LMXM_02_0460 Voltage-dependent anion-selective channel, Leishmania mexicana

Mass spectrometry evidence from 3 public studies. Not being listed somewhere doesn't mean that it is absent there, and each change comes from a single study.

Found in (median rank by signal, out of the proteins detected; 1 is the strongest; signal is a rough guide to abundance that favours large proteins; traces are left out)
* cultured cells | rank 120 of 500 (1 study)

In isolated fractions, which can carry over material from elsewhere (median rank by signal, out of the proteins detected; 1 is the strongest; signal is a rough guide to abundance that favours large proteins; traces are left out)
* metacyclic promastigotes, flagella (Leishmania amazonensis with Leishmania mexicana with Leishmania infantum) | rank 1100 of 9100 (1 study)

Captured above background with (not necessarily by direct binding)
* probe 1 pull-down vs DMSO no-probe control — live Leishmania mexicana promastigotes, streptavidin pull-down after click-chemistry labelling — 2.2x (n=2)
* probe 2 pull-down vs DMSO no-probe control — live Leishmania mexicana promastigotes, streptavidin pull-down after click-chemistry labelling — 3.5x (n=2)